## MNR2 Manganese resistance protein MNR2, Saccharomyces cerevisiae [P35724]

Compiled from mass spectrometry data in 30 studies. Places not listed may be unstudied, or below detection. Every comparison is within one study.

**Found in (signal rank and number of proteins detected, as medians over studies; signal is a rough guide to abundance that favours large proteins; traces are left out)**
- cultured cells; rank 2000 of 3800 (16 studies, middle half 1900 to 2400)

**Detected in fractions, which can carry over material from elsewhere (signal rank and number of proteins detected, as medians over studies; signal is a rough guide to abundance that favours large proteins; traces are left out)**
- cultured cells, vacuolar membrane; rank 380 of 2600 (1 study)
- cultured cells, vacuoles; rank 310 of 1600 (4 studies, 170 to 340)
- cultured cells, ER membranes, Rtn1 immunoisolation; rank 410 of 2300 (1 study)
- cultured cells, ER membranes, Elo3 immunoisolation; rank 440 of 2100 (1 study)
- cultured cells, carbonate-washed membranes; rank 780 of 2900 (1 study)

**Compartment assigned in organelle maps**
- vacuole; yeast cells

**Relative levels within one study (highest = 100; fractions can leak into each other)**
- fractions of cultured cells: ER membranes, Rtn1 immunoisolation 100, carbonate-washed membranes 59, crude membranes 26, whole 8
- fractions of cultured cells: 6,000 g pellet 100, 3,000 g pellet 56, 1,000 g pellet 42, 12,000 g pellet 41, down to 24,000 g pellet 14

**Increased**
- tunicamycin (4 h) vs untreated [wild-type Saccharomyces cerevisiae cells grown in SCD medium]: 3.2-fold (n=4)
- 37 °C for 60 min vs 25 °C, Hsf1-depleted Msn2/4-deleted cells [Saccharomyces cerevisiae cells]: quantified only in Mutant soluble 37C (n=3)
- 8 mM DTT (2 h) vs untreated [whole-cell homogenate of Saccharomyces cerevisiae (strain SSY122) cells grown in SCD medium]: 4.7-fold (n=3)
- 2 ug/ml tunicamycin (3 h) vs untreated [whole-cell homogenate of Saccharomyces cerevisiae (strain SSY122) cells grown in SCD medium]: 3.6-fold (n=3)

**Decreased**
- Zeocin vs untreated, in wild-type cells [chromatin fraction of alpha-factor G1-arrested Saccharomyces cerevisiae cells]: 1.5-fold (n=3)
- desiccated and rehydrated soluble fraction vs total lysate [clarified lysate of Saccharomyces cerevisiae BY4742 cells from log-phase culture]: 1.8-fold (n=3)

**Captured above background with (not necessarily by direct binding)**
- His-Hsc82 pull-down vs untagged strain pull-down [cobalt-affinity pull-downs from UV-irradiated Saccharomyces cerevisiae W303 cells]: 2.8-fold (n=3)

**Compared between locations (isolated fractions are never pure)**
- Elo3-isolated ER membranes vs whole cell lysate [Saccharomyces cerevisiae cells expressing Elo3 bait grown in SCD complete medium]: 19-fold higher (n=3)
- Rtn1-isolated ER membranes vs whole cell lysate [Saccharomyces cerevisiae cells expressing Rtn1 bait grown in SCD complete medium]: 17-fold higher (n=3)

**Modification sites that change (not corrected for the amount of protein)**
- S104 phosphorylation (P35724): rapamycin for 1 h vs untreated, in npr1 deletion cells [Saccharomyces cerevisiae cells grown in synthetic dextrose complete medium]: 4.6-fold lower (n=3)
- S114 phosphorylation (P35724): heat shock vs exponential growth, both untreated [Saccharomyces cerevisiae cells grown in SD medium]: 2.4-fold higher (n=3)
- S114 phosphorylation (P35724): nitrogen starvation vs exponential growth, wild type [Saccharomyces cerevisiae wild-type cells grown in synthetic dextrose complete medium]: 3.1-fold lower (n=6)
- S116 phosphorylation (P35724): rapamycin for 1 h vs untreated, in npr1 deletion cells [Saccharomyces cerevisiae cells grown in synthetic dextrose complete medium]: 3-fold lower (n=3)
- S116 phosphorylation (P35724): nitrogen starvation vs exponential growth, wild type [Saccharomyces cerevisiae wild-type cells grown in synthetic dextrose complete medium]: 5.2-fold lower (n=6)
- S117 phosphorylation (P35724): rapamycin for 1 h vs untreated, in npr1 deletion cells [Saccharomyces cerevisiae cells grown in synthetic dextrose complete medium]: 3-fold lower (n=3)
- S117 phosphorylation (P35724): heat shock vs exponential growth, both untreated [Saccharomyces cerevisiae cells grown in SD medium]: 2.8-fold higher (n=3)
- S117 phosphorylation (P35724): nitrogen starvation vs exponential growth, wild type [Saccharomyces cerevisiae wild-type cells grown in synthetic dextrose complete medium]: 4.2-fold lower (n=6)
- S131 phosphorylation (P35724): rapamycin for 1 h vs untreated, in npr1 deletion cells [Saccharomyces cerevisiae cells grown in synthetic dextrose complete medium]: 5.5-fold lower (n=3)
- S146 phosphorylation (P35724): nitrogen starvation vs exponential growth, wild type [Saccharomyces cerevisiae wild-type cells grown in synthetic dextrose complete medium]: 1.9-fold lower (n=6)
- S149 phosphorylation (P35724): nitrogen starvation vs exponential growth, wild type [Saccharomyces cerevisiae wild-type cells grown in synthetic dextrose complete medium]: 2.9-fold lower (n=6)
- S152 phosphorylation (P35724): rapamycin for 1 h vs untreated, in npr1 deletion cells [Saccharomyces cerevisiae cells grown in synthetic dextrose complete medium]: 2.3-fold higher (n=3)
- S152 phosphorylation (P35724): nitrogen starvation vs exponential growth, wild type [Saccharomyces cerevisiae wild-type cells grown in synthetic dextrose complete medium]: 2.5-fold higher (n=6)
- S152 phosphorylation (P35724): starvation vs exponential growth [Saccharomyces cerevisiae BY4741 cells]: 2.6-fold lower (n=2)
- S154 phosphorylation (P35724): nitrogen starvation vs exponential growth, wild type [Saccharomyces cerevisiae wild-type cells grown in synthetic dextrose complete medium]: 1.6-fold lower (n=6)
- S175 phosphorylation (P35724): heat shock vs exponential growth, both untreated [Saccharomyces cerevisiae cells grown in SD medium]: 1.9-fold higher (n=3)
- S175 phosphorylation (P35724): starvation vs exponential growth [Saccharomyces cerevisiae BY4741 cells]: 4.7-fold lower (n=2)
- S21 phosphorylation (P35724): rim15 deletion vs wild type, both treated with rapamycin for 1 h [Saccharomyces cerevisiae cells grown in synthetic dextrose complete medium]: 2.3-fold lower (n=3)
- S371 phosphorylation (P35724): nitrogen starvation vs exponential growth, wild type [Saccharomyces cerevisiae wild-type cells grown in synthetic dextrose complete medium]: 3.9-fold lower (n=6)
- S373 phosphorylation (P35724): nitrogen starvation vs exponential growth, wild type [Saccharomyces cerevisiae wild-type cells grown in synthetic dextrose complete medium]: 2.1-fold lower (n=6)
- S383 phosphorylation (P35724): nitrogen starvation vs exponential growth, wild type [Saccharomyces cerevisiae wild-type cells grown in synthetic dextrose complete medium]: 1.5-fold lower (n=6)
- S461 phosphorylation (P35724): starvation vs exponential growth [Saccharomyces cerevisiae BY4741 cells]: 4.2-fold lower (n=2)
- S472 phosphorylation (P35724): rapamycin for 1 h vs untreated, in npr1 deletion cells [Saccharomyces cerevisiae cells grown in synthetic dextrose complete medium]: 1.8-fold lower (n=3)
- S472 phosphorylation (P35724): nitrogen starvation vs exponential growth, wild type [Saccharomyces cerevisiae wild-type cells grown in synthetic dextrose complete medium]: 1.7-fold lower (n=6)
- S576 phosphorylation (P35724): 8 days of starvation vs exponential growth, both untreated [Saccharomyces cerevisiae cells grown in SD medium]: 2.6-fold lower (n=3)
- S576 phosphorylation (P35724): starvation vs exponential growth [Saccharomyces cerevisiae BY4741 cells]: 2.4-fold lower (n=2)
- S630 phosphorylation (P35724): nitrogen starvation vs exponential growth, wild type [Saccharomyces cerevisiae wild-type cells grown in synthetic dextrose complete medium]: 1.5-fold higher (n=6)
- S632 phosphorylation (P35724): nitrogen starvation vs exponential growth, wild type [Saccharomyces cerevisiae wild-type cells grown in synthetic dextrose complete medium]: 3-fold higher (n=6)
- T118 phosphorylation (P35724): nitrogen starvation vs exponential growth, wild type [Saccharomyces cerevisiae wild-type cells grown in synthetic dextrose complete medium]: 3.5-fold lower (n=6)
- T129 phosphorylation (P35724): rapamycin for 1 h vs untreated, in npr1 deletion cells [Saccharomyces cerevisiae cells grown in synthetic dextrose complete medium]: 3.1-fold lower (n=3)
- T129 phosphorylation (P35724): nitrogen starvation vs exponential growth, wild type [Saccharomyces cerevisiae wild-type cells grown in synthetic dextrose complete medium]: 5.5-fold lower (n=6)
- T463 phosphorylation (P35724): rapamycin for 1 h vs untreated, in npr1 deletion cells [Saccharomyces cerevisiae cells grown in synthetic dextrose complete medium]: 3.2-fold lower (n=3)
- T463 phosphorylation (P35724): nitrogen starvation vs exponential growth, wild type [Saccharomyces cerevisiae wild-type cells grown in synthetic dextrose complete medium]: 8.8-fold lower (n=6)
- T470 phosphorylation (P35724): nitrogen starvation vs exponential growth, wild type [Saccharomyces cerevisiae wild-type cells grown in synthetic dextrose complete medium]: 1.8-fold lower (n=6)
- T628 phosphorylation (P35724): nitrogen starvation vs exponential growth, wild type [Saccharomyces cerevisiae wild-type cells grown in synthetic dextrose complete medium]: 2.1-fold lower (n=6)